Title: Equus caballus Sushi domain-containing protein (CD55)

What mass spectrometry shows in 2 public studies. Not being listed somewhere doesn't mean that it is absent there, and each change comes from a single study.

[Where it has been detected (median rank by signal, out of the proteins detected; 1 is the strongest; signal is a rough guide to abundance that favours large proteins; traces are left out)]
* deep digital flexor tendon [rank 440 of 3900 (1 study)]
* articular cartilage [rank 670 of 3000 (1 study)]
* superficial digital flexor tendon [rank 1200 of 4600 (1 study)]
* common digital extensor tendon [rank 1400 of 3800 (1 study)]

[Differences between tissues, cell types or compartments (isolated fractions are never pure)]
* deep digital flexor tendon vs common digital extensor tendon [Equus caballus]: 4x higher (n=19)